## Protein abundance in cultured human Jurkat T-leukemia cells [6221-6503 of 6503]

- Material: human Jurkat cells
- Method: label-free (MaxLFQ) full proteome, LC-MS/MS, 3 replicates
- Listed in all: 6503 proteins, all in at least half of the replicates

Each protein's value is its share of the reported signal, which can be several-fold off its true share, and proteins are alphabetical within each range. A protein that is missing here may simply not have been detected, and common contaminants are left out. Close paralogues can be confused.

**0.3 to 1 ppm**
- ACP6
- ACSS2
- AGAP3
- AGFG2
- AIDA
- ALG12
- ALKBH3
- ANKRD40
- ANKRD49
- ANXA3
- APC
- APLP2
- ARHGAP10
- ARHGAP12
- ASNSD1
- ATAD5
- ATG4A
- ATP11A
- ATP1B1
- ATP8A1
- BACH1
- BANP
- BLTP2
- BLTP3B
- BTN2A1
- BTN3A3
- BTRC
- C1orf21
- C2orf76
- C3orf33
- CAMKV
- CAPN5
- CARD19
- CARNMT1
- CASKIN2
- CBLB
- CCNYL1
- CD226
- CD69
- CD83
- CDR2
- CENPS
- CEP85L
- CHIC2
- CLCN6
- CLN3
- CPEB1
- CSGALNACT2
- CSNK1G2
- CSNK1G3
- CTTNBP2NL
- CYHR1
- DALRD3
- DDX25
- DEAF1
- DNAJC14
- DNM1
- DOCK4
- DONSON
- DTX2
- E2F3
- EEPD1
- EFCAB14
- EFEMP1
- EP400P1
- EPG5
- EVI2B
- FAM117A
- FAM204A
- FBXL19
- FBXO44
- FCGRT
- FOXRED2
- GFOD2
- GK5
- GLCCI1
- GPCPD1
- GPSM3
- GTPBP6
- HDAC8
- HMBOX1
- IFRD1
- IFT56
- INTS15
- ITGA7
- ITGB1BP1
- JRK
- JUND
- KAT14
- KCTD2
- KDM6B
- KIAA1191
- KIF7
- KLRG2
- LAT
- LEPROTL1
- LIPT2
- LY9
- LYRM1
- MAFF
- MAPKAP1
- MARCHF7
- MAST3
- MBNL3
- MBOAT1
- MDM2
- MED13L
- MEF2A
- MGRN1
- MINK1
- MMACHC
- MON1A
- MRC2
- MSH6
- MTCL2
- MTRF1L
- MTSS2/MTSS1
- MYO15A
- NDEL1
- NECTIN1
- NEDD4L
- NEU3
- NIPA1
- NSD1
- ODF2
- OTUD7B
- PDCD7
- PDSS2
- PEAK1
- PELI1
- PEX6
- PFKFB3
- PHYKPL
- PI4K2B
- PKP4
- PLCB1
- PLCB3
- PLPP1
- POLK
- POM121
- PPP2R5B
- PRMT7
- PRR11
- PRXL2B
- PSRC1
- PTOV1
- PVR
- RAB12
- RAP2A
- RAPGEF2
- RASGRP1
- REST
- RFX3
- RHOH
- RHPN2
- RINL
- RIPK4
- RNFT2
- RPP21
- RPP25L
- RTN4R
- SCYL3
- SERINC5
- SESTD1
- SETBP1
- SGSH
- SH3PXD2A
- SH3PXD2B
- SH3TC1
- SIGIRR
- SIPA1L2
- SIPA1L3
- SLC25A16
- SLC31A1
- SLC38A10
- SLC4A4
- SLC6A6
- SLC9A7
- SLCO3A1
- SLF1
- SLF2
- SMAD3
- SMG5
- SMYD4
- SNAP47
- SNX11
- SNX16
- SPACA9
- SPAG1
- SPATA33
- SPTBN2
- SREBF2
- STAB2
- STN1
- STON2
- STRADA
- STX11
- SVIL
- SYNE3
- TAF11
- TAF1B
- TENT2
- TGFB1
- TM2D3
- TMC8
- TMEM154
- TMEM231
- TOR2A
- TP53BP2
- TRAF3
- TRAF7
- TRIM3
- TRIM36
- TRIM38
- TRIOBP
- TRPM7
- TSPYL1
- TTC14
- TTYH2
- UBOX5
- UBXN8
- USP18
- USP38
- USP46
- USP53
- VPS54
- WASF1
- WDR25
- YDJC
- ZC3H12A/ZC3H12B/ZC3H12C
- ZFYVE26
- ZHX1
- ZKSCAN8
- ZMAT5
- ZNF189
- ZNF385A
- ZNF770

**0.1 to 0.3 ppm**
- AFAP1
- ANKS6
- ANTXR1
- ARL11
- BACH2
- BTN3A2
- C15orf39
- C2CD2L
- CCDC150
- CHKB
- CTIF
- ERO1B
- GEN1
- GRK5
- HCFC2
- IFT88
- JUP
- LMO1/LMO3
- LZTR1
- MUS81
- MYO1F
- NOTCH3
- PANX1
- PCNX3
- PGGHG
- POMGNT1
- RBKS
- RELB
- RNF25
- ROPN1L
- RPUSD4
- RUNDC1
- SLC11A2
- SLC12A6
- SLC26A2
- SLC9A1
- SPOP
- STARD10
- TBCCD1
- TFAP2C
- TTC39C
- UHMK1
- WWP1
- ZC3H3
- ZNF77

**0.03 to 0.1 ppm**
- KIAA0586